**Protein abundance in wild-type mouse cells on day 3 of reprogramming to pluripotency (rows 1–388 of 6995)**

Wild-type mouse embryonic fibroblasts were transduced with doxycycline-inducible Oct4, Sox2, Klf4 and c-Myc, and early colonies emerging on day 3 of doxycycline exposure were picked by hand. At this stage cells are starting the mesenchymal-to-epithelial transition that marks the initiation phase of reprogramming.

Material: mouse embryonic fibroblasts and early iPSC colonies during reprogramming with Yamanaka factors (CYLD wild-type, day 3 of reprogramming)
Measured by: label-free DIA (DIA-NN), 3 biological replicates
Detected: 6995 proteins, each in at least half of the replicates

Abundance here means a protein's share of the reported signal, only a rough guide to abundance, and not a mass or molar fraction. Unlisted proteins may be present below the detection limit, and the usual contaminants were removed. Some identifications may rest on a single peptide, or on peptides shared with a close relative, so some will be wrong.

1. Eef1a1 (Elongation factor 1-alpha 1) — 21000 ppm
2. H2ax/H2ac21 (Histone H2AX) — 21000 ppm
3. Actb/Actg1 (Actin, cytoplasmic 1) — 20000 ppm
4. H2bc7/H2bc14/H2bc3/… (Histone H2B type 1-F/J/L) — 18000 ppm
5. Tuba4a/Tuba1c (Tubulin alpha-4A chain) — 17000 ppm
6. Vim (Vimentin) — 16000 ppm
7. Hsp90aa1/Hsp90ab1 (Heat shock protein HSP 90-alpha) — 14000 ppm
8. H3-5/H3c1/H3c2/… (Histone H3.3C) — 14000 ppm
9. Gapdh (Glyceraldehyde-3-phosphate dehydrogenase) — 11000 ppm
10. Pkm (Pyruvate kinase PKM) — 10000 ppm
11. Npm1 (Nucleophosmin) — 8800 ppm
12. H4c1 (Histone H4) — 8100 ppm
13. Lgals1 (Galectin-1) — 7300 ppm
14. Rps14 (Small ribosomal subunit protein uS11) — 7200 ppm
15. Nme1/Nme2 (Nucleoside diphosphate kinase A) — 6800 ppm
16. Eef2 (Elongation factor 2) — 6700 ppm
17. Rpl13 (Large ribosomal subunit protein eL13) — 6600 ppm
18. Ncl (Nucleolin) — 6400 ppm
19. Prdx1 (Peroxiredoxin-1) — 6100 ppm
20. Hspa8 (Heat shock cognate 71 kDa protein) — 5100 ppm
21. H1-2/H1-4/H1-5/… (Histone H1.2) — 4300 ppm
22. Slc25a3 (Solute carrier family 25 member 3) — 4100 ppm
23. Eif4a2/Eif4a1/Eif4a3 (Eukaryotic initiation factor 4A-II) — 4100 ppm
24. Ppia (Peptidyl-prolyl cis-trans isomerase A) — 3900 ppm
25. Hspd1 (60 kDa heat shock protein, mitochondrial) — 3800 ppm
26. Eif5a/Eif5a2 (Eukaryotic translation initiation factor 5A-1) — 3700 ppm
27. Hspa1l/Hspa2/Hspa1b/… (Heat shock 70 kDa protein 1-like) — 3500 ppm
28. Tubb5/Tubb2a/Tubb2b/… (Tubulin beta-5 chain) — 3400 ppm
29. Cfl1 (Cofilin-1) — 3400 ppm
30. Rpl22 (Large ribosomal subunit protein eL22) — 3300 ppm
31. Eftud2/Eef2 (116 kDa U5 small nuclear ribonucleoprotein component) — 3200 ppm
32. Eef1g (Elongation factor 1-gamma) — 3200 ppm
33. Rpl7 (Large ribosomal subunit protein uL30) — 3200 ppm
34. Hsp90ab1 (Heat shock protein HSP 90-beta) — 3100 ppm
35. Rpl18 (Large ribosomal subunit protein eL18) — 3100 ppm
36. Rps27a/Uba52 (Ubiquitin-ribosomal protein eS31 fusion protein) — 3100 ppm
37. Rpl4 (Large ribosomal subunit protein uL4) — 3000 ppm
38. Arhgdia (Rho GDP-dissociation inhibitor 1) — 3000 ppm
39. Hmgb1 (High mobility group protein B1) — 2900 ppm
40. Plec (Plectin) — 2900 ppm
41. Rps17 (Small ribosomal subunit protein eS17) — 2900 ppm
42. Set (Protein SET) — 2800 ppm
43. Rpl28 (Large ribosomal subunit protein eL28) — 2700 ppm
44. Ywhaz/Ywhaq/Ywhab (14-3-3 protein zeta/delta) — 2700 ppm
45. Tpm3-rs7 (Tropomyosin 3, related sequence 7) — 2700 ppm
46. Rpl8 (Large ribosomal subunit protein uL2) — 2600 ppm
47. Actn4/Actn1 (Alpha-actinin-4) — 2600 ppm
48. Calr (Calreticulin) — 2500 ppm
49. H2ac21 (Histone H2A type 2-B) — 2400 ppm
50. Cct8 (T-complex protein 1 subunit theta) — 2400 ppm
51. Anxa2 (Annexin A2) — 2400 ppm
52. Hnrnpa2b1 (Heterogeneous nuclear ribonucleoproteins A2/B1) — 2400 ppm
53. Pdia3 (Protein disulfide-isomerase A3) — 2400 ppm
54. Esd (S-formylglutathione hydrolase) — 2300 ppm
55. Tagln2 (Transgelin-2) — 2300 ppm
56. Eno1 (Alpha-enolase) — 2300 ppm
57. Rps11 (Small ribosomal subunit protein uS17) — 2300 ppm
58. Rpl6 (Large ribosomal subunit protein eL6) — 2300 ppm
59. Hspe1 (10 kDa heat shock protein, mitochondrial) — 2200 ppm
60. Mdh2 (Malate dehydrogenase, mitochondrial) — 2200 ppm
61. Rps12 (Small ribosomal subunit protein eS12) — 2200 ppm
62. H2ac4/H2ac6/H2ac7/… (Histone H2A type 1-B) — 2200 ppm
63. Rps5 (Small ribosomal subunit protein uS7) — 2200 ppm
64. Hspa9 (Stress-70 protein, mitochondrial) — 2100 ppm
65. Phb2 (Prohibitin-2) — 2100 ppm
66. Actg2/Acta1 (Actin, gamma-enteric smooth muscle) — 2100 ppm
67. Rpl30 (Large ribosomal subunit protein eL30) — 2100 ppm
68. Rpl27 (Large ribosomal subunit protein eL27) — 2100 ppm
69. Hnrnpk (Heterogeneous nuclear ribonucleoprotein K) — 2100 ppm
70. Hnrnpc (Heterogeneous nuclear ribonucleoproteins C1/C2) — 2000 ppm
71. Rps9 (Small ribosomal subunit protein uS4) — 2000 ppm
72. Rpl34 (Large ribosomal subunit protein eL34) — 2000 ppm
73. Hnrnpa1 (Heterogeneous nuclear ribonucleoprotein A1) — 2000 ppm
74. Rpl7a (Large ribosomal subunit protein eL8) — 1900 ppm
75. Rps8 (Small ribosomal subunit protein eS8) — 1900 ppm
76. Rps4x (Small ribosomal subunit protein eS4) — 1900 ppm
77. Rcc2 (Protein RCC2) — 1900 ppm
78. Rps7 (Small ribosomal subunit protein eS7) — 1800 ppm
79. Rpl26 (Large ribosomal subunit protein uL24) — 1800 ppm
80. Eif4a1 (Eukaryotic initiation factor 4A-I) — 1800 ppm
81. Lmna (Prelamin-A/C) — 1800 ppm
82. Cct3 (T-complex protein 1 subunit gamma) — 1800 ppm
83. Rps16 (Small ribosomal subunit protein uS9) — 1800 ppm
84. Rps23 (Small ribosomal subunit protein uS12) — 1800 ppm
85. Rps2 (Small ribosomal subunit protein uS5) — 1800 ppm
86. Rpl10 (Large ribosomal subunit protein uL16) — 1700 ppm
87. Hspa2/Hspa8 (Heat shock-related 70 kDa protein 2) — 1700 ppm
88. Rps3 (Small ribosomal subunit protein uS3) — 1700 ppm
89. Pfn1 (Profilin-1) — 1700 ppm
90. Hnrnpu (Heterogeneous nuclear ribonucleoprotein U) — 1700 ppm
91. Rpl18a (Large ribosomal subunit protein eL20) — 1700 ppm
92. Rpl5 (Large ribosomal subunit protein uL18) — 1700 ppm
93. Rpl23 (Large ribosomal subunit protein uL14) — 1700 ppm
94. Tpt1 (Translationally-controlled tumor protein) — 1600 ppm
95. Rps13 (Small ribosomal subunit protein uS15) — 1600 ppm
96. Sfn/Ywhag/Ywhae/… (14-3-3 protein sigma) — 1500 ppm
97. Rpl35 (Large ribosomal subunit protein uL29) — 1500 ppm
98. Shmt2 (Serine hydroxymethyltransferase, mitochondrial) — 1500 ppm
99. Zfp36l2 (mRNA decay activator protein ZFP36L2) — 1500 ppm
100. Sfpq/Nono (Splicing factor, proline- and glutamine-rich) — 1500 ppm
101. Rps21 (Small ribosomal subunit protein eS21) — 1500 ppm
102. Rpl15 (Large ribosomal subunit protein eL15) — 1500 ppm
103. Pa2g4 (Proliferation-associated protein 2G4) — 1400 ppm
104. Serpinh1 (Serpin H1) — 1400 ppm
105. Hspa5 (Endoplasmic reticulum chaperone BiP) — 1400 ppm
106. Hnrnpa3 (Heterogeneous nuclear ribonucleoprotein A3) — 1400 ppm
107. Rps3a (Small ribosomal subunit protein eS1) — 1400 ppm
108. Rps18 (Small ribosomal subunit protein uS13) — 1400 ppm
109. Rpl17 (Large ribosomal subunit protein uL22) — 1400 ppm
110. Cct4 (T-complex protein 1 subunit delta) — 1400 ppm
111. Atic (Bifunctional purine biosynthesis protein ATIC) — 1400 ppm
112. Rack1 (Small ribosomal subunit protein RACK1) — 1300 ppm
113. Nme2 (Nucleoside diphosphate kinase B) — 1300 ppm
114. Ddx39a (ATP-dependent RNA helicase DDX39A) — 1300 ppm
115. Myh9 (Myosin-9) — 1300 ppm
116. Rps25 (Small ribosomal subunit protein eS25) — 1300 ppm
117. Pdia6 (Protein disulfide-isomerase A6) — 1300 ppm
118. Actn1 (Alpha-actinin-1) — 1300 ppm
119. Pgk1 (Phosphoglycerate kinase 1) — 1300 ppm
120. P4hb (Protein disulfide-isomerase) — 1300 ppm
121. Hsp90b1 (Endoplasmin) — 1300 ppm
122. Tpm3/Tpm1/Tpm2 (Tropomyosin alpha-3 chain) — 1300 ppm
123. Rpl9 (Large ribosomal subunit protein uL6) — 1300 ppm
124. Trip6 (Thyroid receptor-interacting protein 6) — 1300 ppm
125. Hmga1 (High mobility group protein HMG-I/HMG-Y) — 1300 ppm
126. Sh3d21 (SH3 domain-containing protein 21) — 1300 ppm
127. Rps15 (Small ribosomal subunit protein uS19) — 1300 ppm
128. Crabp1 (Cellular retinoic acid-binding protein 1) — 1200 ppm
129. Rps6 (Small ribosomal subunit protein eS6) — 1200 ppm
130. Ddx3y/Ddx3x (ATP-dependent RNA helicase DDX3Y) — 1200 ppm
131. Rps28 (Small ribosomal subunit protein eS28) — 1200 ppm
132. Rpl13a (Large ribosomal subunit protein uL13) — 1200 ppm
133. Rpl32 (Large ribosomal subunit protein eL32) — 1200 ppm
134. Tpi1 (Triosephosphate isomerase) — 1200 ppm
135. Mybbp1a (Myb-binding protein 1A) — 1200 ppm
136. Ldha (L-lactate dehydrogenase A chain) — 1200 ppm
137. Aldoa (Fructose-bisphosphate aldolase A) — 1200 ppm
138. Atp5f1a (ATP synthase F(1) complex subunit alpha, mitochondrial) — 1200 ppm
139. Hmgb2/Hmgb1 (High mobility group protein B2) — 1100 ppm
140. Rps15a (Small ribosomal subunit protein uS8) — 1100 ppm
141. Hnrnph1/Hnrnph2 (Heterogeneous nuclear ribonucleoprotein H) — 1100 ppm
142. Rpl14 (Large ribosomal subunit protein eL14) — 1100 ppm
143. Rps19 (Small ribosomal subunit protein eS19) — 1100 ppm
144. Gpi (Glucose-6-phosphate isomerase) — 1100 ppm
145. Rbm3 (RNA-binding protein 3) — 1100 ppm
146. H3c1/H3c2 (Histone H3.1) — 1100 ppm
147. Tkt (Transketolase) — 1100 ppm
148. Hnrnpab (Heterogeneous nuclear ribonucleoprotein A/B) — 1100 ppm
149. Eif3a (Eukaryotic translation initiation factor 3 subunit A) — 1100 ppm
150. Clns1a (Methylosome subunit pICln) — 1100 ppm
151. Eif3b (Eukaryotic translation initiation factor 3 subunit B) — 1100 ppm
152. Rpl35a (Large ribosomal subunit protein eL33) — 1100 ppm
153. Vcp (Transitional endoplasmic reticulum ATPase) — 1100 ppm
154. Ybx1 (Y-box-binding protein 1) — 1100 ppm
155. Vdac1 (Non-selective voltage-gated ion channel VDAC1) — 1100 ppm
156. Serbp1 (SERPINE1 mRNA-binding protein 1) — 1000 ppm
157. Rpl3 (Large ribosomal subunit protein uL3) — 1000 ppm
158. Pabpc1 (Polyadenylate-binding protein 1) — 1000 ppm
159. Rps10 (Small ribosomal subunit protein eS10) — 1000 ppm
160. Flna (Filamin-A) — 1000 ppm
161. Cct7 (T-complex protein 1 subunit eta) — 1000 ppm
162. Hspa4l/Hspa4/Hsph1 (Heat shock 70 kDa protein 4L) — 1000 ppm
163. Phgdh (D-3-phosphoglycerate dehydrogenase) — 990 ppm
164. Cltc (Clathrin heavy chain 1) — 990 ppm
165. Ran (GTP-binding nuclear protein Ran) — 980 ppm
166. Hnrnpf (Heterogeneous nuclear ribonucleoprotein F) — 970 ppm
167. Rpl19 (Large ribosomal subunit protein eL19) — 970 ppm
168. Rps29 (Small ribosomal subunit protein uS14) — 960 ppm
169. Rpl31 (Large ribosomal subunit protein eL31) — 960 ppm
170. Cap1 (Adenylyl cyclase-associated protein 1) — 950 ppm
171. Tubb4b (Tubulin beta-4B chain) — 940 ppm
172. Ywhag (14-3-3 protein gamma) — 940 ppm
173. Snrpd1 (Small nuclear ribonucleoprotein Sm D1) — 940 ppm
174. Capzb (F-actin-capping protein subunit beta) — 930 ppm
175. Tle3 (Transducin-like enhancer protein 3) — 930 ppm
176. Eif4h (Eukaryotic translation initiation factor 4H) — 930 ppm
177. Fkbp4 (Peptidyl-prolyl cis-trans isomerase FKBP4) — 920 ppm
178. Anxa6 (Annexin A6) — 920 ppm
179. Rpl39 (Large ribosomal subunit protein eL39) — 900 ppm
180. Cald1 (Caldesmon 1) — 890 ppm
181. Rpl12 (Large ribosomal subunit protein uL11) — 870 ppm
182. Hnrnpl (Heterogeneous nuclear ribonucleoprotein L) — 870 ppm
183. Rpl21 (Large ribosomal subunit protein eL21) — 860 ppm
184. Ahnak (AHNAK nucleoprotein (desmoyokin)) — 860 ppm
185. Snu13 (NHP2-like protein 1) — 860 ppm
186. Rpl29 (Large ribosomal subunit protein eL29) — 860 ppm
187. Psat1 (Phosphoserine aminotransferase) — 850 ppm
188. Nars1 (Asparagine--tRNA ligase, cytoplasmic) — 850 ppm
189. Slc25a4/Slc25a5 (ADP/ATP translocase 1) — 830 ppm
190. Canx (Calnexin) — 830 ppm
191. Eprs1 (Bifunctional glutamate/proline--tRNA ligase) — 830 ppm
192. Alyref (THO complex subunit 4) — 830 ppm
193. Kpnb1 (Importin subunit beta-1) — 830 ppm
194. Rpl37a (Large ribosomal subunit protein eL43) — 830 ppm
195. Atp5f1b (ATP synthase F(1) complex catalytic subunit beta, mitochondrial) — 820 ppm
196. Mreg (Melanoregulin) — 820 ppm, detected in 2 of 3
197. Rpl23a (Large ribosomal subunit protein uL23) — 820 ppm
198. Rpl27a (Large ribosomal subunit protein uL15) — 810 ppm
199. Cct2 (T-complex protein 1 subunit beta) — 810 ppm
200. Ywhaq (14-3-3 protein theta) — 810 ppm
201. Ddx21 (Nucleolar RNA helicase 2) — 800 ppm
202. Klf4 (Krueppel-like factor 4) — 800 ppm
203. Psma6 (Proteasome subunit alpha type-6) — 800 ppm
204. Rab1a/Rab1b (Ras-related protein Rab-1A) — 790 ppm
205. Ppib (Peptidyl-prolyl cis-trans isomerase B) — 790 ppm
206. Tra2b (Transformer-2 protein homolog beta) — 790 ppm
207. Atp5po (ATP synthase peripheral stalk subunit OSCP, mitochondrial) — 790 ppm
208. Fabp5 (Fatty acid-binding protein 5) — 790 ppm
209. Dhx9 (ATP-dependent RNA helicase A) — 790 ppm
210. Sod1 (Superoxide dismutase [Cu-Zn]) — 790 ppm
211. Psmb5 (Proteasome subunit beta type-5) — 780 ppm
212. Rps20 (Small ribosomal subunit protein uS10) — 780 ppm
213. Ddx5 (Probable ATP-dependent RNA helicase DDX5) — 780 ppm
214. Eef1d (Elongation factor 1-delta) — 780 ppm
215. Rsl1d1 (Ribosomal L1 domain-containing protein 1) — 770 ppm
216. Tpm4 (Tropomyosin alpha-4 chain) — 770 ppm
217. Cacybp (Calcyclin-binding protein) — 760 ppm
218. Naca (Nascent polypeptide-associated complex subunit alpha, muscle-specific form) — 760 ppm
219. Rpl24 (Large ribosomal subunit protein eL24) — 750 ppm
220. Mdh1 (Malate dehydrogenase, cytoplasmic) — 740 ppm
221. Ptbp1 (Polypyrimidine tract-binding protein 1) — 740 ppm
222. Rpl10a (Large ribosomal subunit protein uL1) — 740 ppm
223. Prdx2 (Peroxiredoxin-2) — 730 ppm
224. Snrpd2 (Small nuclear ribonucleoprotein Sm D2) — 730 ppm
225. Tuba1c (Tubulin alpha-1C chain) — 730 ppm
226. H2az1/H2az2 (Histone H2A.Z) — 730 ppm
227. Ipo7 (Importin-7) — 720 ppm
228. Snrpf (Small nuclear ribonucleoprotein F) — 720 ppm
229. Gsto1 (Glutathione S-transferase omega-1) — 720 ppm
230. Rpl38 (Large ribosomal subunit protein eL38) — 720 ppm
231. Pcbp1/Pcbp2 (Poly(rC)-binding protein 1) — 720 ppm
232. H1-1 (Histone H1.1) — 710 ppm
233. Flnb (Filamin-B) — 710 ppm
234. Fbl (rRNA 2'-O-methyltransferase fibrillarin) — 710 ppm
235. Tpm1/Tpm2 (Tropomyosin alpha-1 chain) — 700 ppm
236. Rhoa (Transforming protein RhoA) — 700 ppm
237. Cycs (Cytochrome c, somatic) — 700 ppm
238. Pgam1 (Phosphoglycerate mutase 1) — 700 ppm
239. Cs (Citrate synthase, mitochondrial) — 690 ppm
240. Ezr/Msn/Rdx (Ezrin) — 690 ppm
241. Akr1b1 (Aldo-keto reductase family 1 member B1) — 680 ppm
242. Gars1 (Glycine--tRNA ligase) — 680 ppm
243. Srsf3 (Serine/arginine-rich splicing factor 3) — 670 ppm
244. Prmt1 (Protein arginine N-methyltransferase 1) — 670 ppm
245. Ddx39b (Spliceosome RNA helicase Ddx39b) — 660 ppm
246. Septin7 (Septin-7) — 650 ppm
247. Idh3a (Isocitrate dehydrogenase [NAD] subunit alpha, mitochondrial) — 650 ppm
248. Septin1 (Septin-1) — 640 ppm
249. Snd1 (Staphylococcal nuclease domain-containing protein 1) — 640 ppm
250. Dlgap5 (Disks large-associated protein 5) — 640 ppm
251. Ptges3 (Prostaglandin E synthase 3) — 640 ppm
252. Got2 (Aspartate aminotransferase, mitochondrial) — 640 ppm
253. Ddx17/Ddx5 (Probable ATP-dependent RNA helicase DDX17) — 630 ppm
254. Cdv3 (Protein CDV3) — 630 ppm
255. Fasn (Fatty acid synthase) — 630 ppm
256. Nono (Non-POU domain-containing octamer-binding protein) — 630 ppm
257. Hdgf (Hepatoma-derived growth factor) — 630 ppm
258. Srsf7 (Serine/arginine-rich splicing factor 7) — 630 ppm
259. Snrpb/Snrpn (Small nuclear ribonucleoprotein-associated protein B) — 630 ppm
260. Tgm2 (Protein-glutamine gamma-glutamyltransferase 2) — 630 ppm
261. Apool (MICOS complex subunit Mic27) — 630 ppm
262. Capn2 (Calpain-2 catalytic subunit) — 630 ppm
263. Cct6a/Cct6b (T-complex protein 1 subunit zeta) — 620 ppm
264. Exosc10 (Exosome complex component 10) — 620 ppm
265. Cct5 (T-complex protein 1 subunit epsilon) — 620 ppm
266. Psma1 (Proteasome subunit alpha type-1) — 620 ppm
267. Tcp1 (T-complex protein 1 subunit alpha) — 620 ppm
268. Taf1c (TATA box-binding protein-associated factor RNA polymerase I subunit C) — 620 ppm
269. Dstn (Destrin) — 620 ppm
270. Msn (Moesin) — 610 ppm
271. Myh10/Myh9 (Myosin-10) — 610 ppm
272. Cnbp (CCHC-type zinc finger nucleic acid binding protein) — 610 ppm
273. Srsf1 (Serine/arginine-rich splicing factor 1) — 600 ppm
274. Tnpo1 (Transportin-1) — 590 ppm
275. Rbmx (RNA-binding motif protein, X chromosome) — 590 ppm
276. Pgk2/Pgk1 (Phosphoglycerate kinase 2) — 590 ppm
277. Ipo5 (Importin-5) — 590 ppm
278. Myh11/Myh9 (Myosin-11) — 590 ppm
279. Ddx3x (ATP-dependent RNA helicase DDX3X) — 590 ppm
280. Vdac2 (Non-selective voltage-gated ion channel VDAC2) — 590 ppm
281. Anxa1 (Annexin A1) — 590 ppm
282. Tfrc (Transferrin receptor protein 1) — 590 ppm
283. Eif4g1 (Eukaryotic translation initiation factor 4 gamma 1) — 580 ppm
284. Lap3 (Cytosol aminopeptidase) — 580 ppm
285. Dpysl2 (Dihydropyrimidinase-related protein 2) — 580 ppm
286. Slc25a5 (ADP/ATP translocase 2) — 580 ppm
287. Crip2 (Cysteine-rich protein 2) — 580 ppm
288. Raly (RNA-binding protein Raly) — 580 ppm
289. Recql5 (ATP-dependent DNA helicase Q5) — 580 ppm
290. Tufm (Elongation factor Tu, mitochondrial) — 580 ppm
291. Pgd (6-phosphogluconate dehydrogenase, decarboxylating) — 570 ppm
292. Cox6c (Cytochrome c oxidase subunit 6C) — 570 ppm
293. Svil (Supervillin) — 570 ppm
294. Aldoc/Aldoa (Fructose-bisphosphate aldolase C) — 570 ppm
295. Mapre1 (Microtubule-associated protein RP/EB family member 1) — 570 ppm
296. G3bp1 (Ras GTPase-activating protein-binding protein 1) — 560 ppm
297. Dync1h1 (Cytoplasmic dynein 1 heavy chain 1) — 560 ppm
298. Aars1 (Alanine--tRNA ligase, cytoplasmic) — 560 ppm
299. Eif3d (Eukaryotic translation initiation factor 3 subunit D) — 560 ppm
300. Eif6 (Eukaryotic translation initiation factor 6) — 560 ppm
301. Nedd4 (E3 ubiquitin-protein ligase NEDD4) — 550 ppm
302. Park7 (Parkinson disease protein 7 homolog) — 550 ppm
303. Hspa4 (Heat shock 70 kDa protein 4) — 550 ppm
304. Coro1c (Coronin-1C) — 550 ppm
305. Atp1a1 (Sodium/potassium-transporting ATPase subunit alpha-1) — 550 ppm
306. Fus (RNA-binding protein FUS) — 550 ppm
307. Cars1 (Cysteine--tRNA ligase, cytoplasmic) — 540 ppm
308. Mat2a (S-adenosylmethionine synthase isoform type-2) — 540 ppm
309. Hdlbp (Vigilin) — 540 ppm
310. Arhgap12 (Rho GTPase-activating protein 12) — 540 ppm
311. Rbm8a (RNA-binding protein 8A) — 540 ppm
312. Arpc1b (Actin-related protein 2/3 complex subunit 1B) — 530 ppm
313. Ppa1 (Inorganic pyrophosphatase) — 530 ppm
314. Akr1a1 (Aldo-keto reductase family 1 member A1) — 530 ppm
315. Ube2d3/Ube2d2 (Ubiquitin-conjugating enzyme E2 D3) — 530 ppm
316. Rpl36a (Large ribosomal subunit protein eL42) — 530 ppm
317. Psmb6 (Proteasome subunit beta type-6) — 530 ppm
318. Ddx24 (ATP-dependent RNA helicase DDX24) — 530 ppm
319. Nolc1 (Nucleolar and coiled-body phosphoprotein 1) — 520 ppm
320. Sec61b (Protein transport protein Sec61 subunit beta) — 520 ppm
321. Galk1 (Galactokinase) — 520 ppm
322. Aftph (Aftiphilin) — 510 ppm
323. Tagln (Transgelin) — 510 ppm
324. Ywhae (14-3-3 protein epsilon) — 510 ppm
325. Clic1 (Chloride intracellular channel protein 1) — 510 ppm
326. Rrm1 (Ribonucleoside-diphosphate reductase large subunit) — 510 ppm
327. Cast (Calpastatin) — 500 ppm
328. Cpsf6 (Cleavage and polyadenylation specificity factor subunit 6) — 500 ppm
329. Uba1 (Ubiquitin-like modifier-activating enzyme 1) — 500 ppm
330. Rpsa (Small ribosomal subunit protein uS2) — 500 ppm
331. Tmpo (Lamina-associated polypeptide 2, isoforms alpha/zeta) — 500 ppm
332. Stip1 (Stress-induced-phosphoprotein 1) — 500 ppm
333. Aco2 (Aconitate hydratase, mitochondrial) — 500 ppm
334. Ranbp1 (Ran-specific GTPase-activating protein) — 500 ppm
335. Rps27l (Small ribosomal subunit protein eS27-like) — 490 ppm
336. Eif2s1 (Eukaryotic translation initiation factor 2 subunit 1) — 490 ppm
337. Gart (Trifunctional purine biosynthetic protein adenosine-3) — 490 ppm
338. Sars1 (Serine--tRNA ligase, cytoplasmic) — 490 ppm
339. Hsph1 (Heat shock protein 105 kDa) — 490 ppm
340. Anp32a (Acidic leucine-rich nuclear phosphoprotein 32 family member A) — 480 ppm
341. Khdrbs1 (KH domain-containing, RNA-binding, signal transduction-associated protein 1) — 480 ppm
342. Aldh4a1 (Delta-1-pyrroline-5-carboxylate dehydrogenase, mitochondrial) — 480 ppm
343. Eif3i (Eukaryotic translation initiation factor 3 subunit I) — 480 ppm
344. Fscn1 (Fascin) — 470 ppm
345. Hnrnpm (Heterogeneous nuclear ribonucleoprotein M) — 470 ppm
346. Rnh1 (Ribonuclease inhibitor) — 470 ppm
347. Glud1 (Glutamate dehydrogenase 1, mitochondrial) — 470 ppm
348. Psma3 (Proteasome subunit alpha type-3) — 470 ppm
349. Psmd1 (26S proteasome non-ATPase regulatory subunit 1) — 470 ppm
350. Txnrd1 (Thioredoxin reductase 1, cytoplasmic) — 470 ppm
351. Dazap1 (DAZ-associated protein 1) — 460 ppm
352. Diaph1 (Protein diaphanous homolog 1) — 460 ppm
353. Gstp1 (Glutathione S-transferase P 1) — 460 ppm
354. Pdia4 (Protein disulfide-isomerase A4) — 460 ppm
355. Kif20a (Kinesin-like protein KIF20A) — 460 ppm
356. Ruvbl2 (RuvB-like 2) — 460 ppm
357. Rplp0 (Large ribosomal subunit protein uL10) — 460 ppm
358. Ube2l3 (Ubiquitin-conjugating enzyme E2 L3) — 450 ppm
359. Rpn1 (Dolichyl-diphosphooligosaccharide--protein glycosyltransferase subunit 1) — 450 ppm
360. Eif4b (Eukaryotic translation initiation factor 4B) — 440 ppm
361. Ube2m (NEDD8-conjugating enzyme Ubc12) — 440 ppm
362. Tln1 (Talin-1) — 440 ppm
363. Krt8/Prph/Vim/… (Keratin, type II cytoskeletal 8) — 440 ppm
364. Anxa5 (Annexin A5) — 440 ppm
365. Arhgef1 (Rho guanine nucleotide exchange factor 1) — 440 ppm
366. Mthfd2 (Bifunctional methylenetetrahydrofolate dehydrogenase/cyclohydrolase, mitochondrial) — 440 ppm
367. Srsf2 (Serine/arginine-rich splicing factor 2) — 440 ppm
368. Rhoc/Rhoa (Rho-related GTP-binding protein RhoC) — 430 ppm
369. Rtn4 (Reticulon-4) — 430 ppm
370. Rpl11 (Large ribosomal subunit protein uL5) — 430 ppm
371. Kars1 (Lysine--tRNA ligase) — 430 ppm
372. Tpd52l2 (Tumor protein D54) — 430 ppm
373. Psmc2 (26S proteasome regulatory subunit 7) — 430 ppm
374. Ywhab (14-3-3 protein beta/alpha) — 430 ppm
375. Psmc1 (26S proteasome regulatory subunit 4) — 430 ppm
376. G3bp2/G3bp1 (Ras GTPase-activating protein-binding protein 2) — 430 ppm
377. Psmd4 (26S proteasome non-ATPase regulatory subunit 4) — 420 ppm
378. Eef1b (Elongation factor 1-beta) — 420 ppm
379. Gdi1/Gdi2 (Rab GDP dissociation inhibitor alpha) — 420 ppm
380. Phb1 (Prohibitin 1) — 420 ppm
381. Dpp8 (Dipeptidyl peptidase 8) — 410 ppm
382. Hk2/Hk1 (Hexokinase-2) — 410 ppm
383. Dnaja2 (DnaJ homolog subfamily A member 2) — 410 ppm
384. Adrm1 (Proteasomal ubiquitin receptor ADRM1) — 410 ppm
385. Magoh/Magohb (Protein mago nashi homolog) — 410 ppm
386. Dpysl3 (Dihydropyrimidinase-related protein 3) — 410 ppm
387. Puf60 (Poly(U)-binding-splicing factor PUF60) — 410 ppm
388. Atp5pb (ATP synthase peripheral stalk subunit b, mitochondrial) — 400 ppm

Translation factors, ribosomal proteins, chaperones and the nucleolar proteins nucleophosmin and nucleolin dominate the top, consistent with fast-growing cells. Vimentin remains among the most abundant proteins, as expected for cells only partway out of the fibroblast state.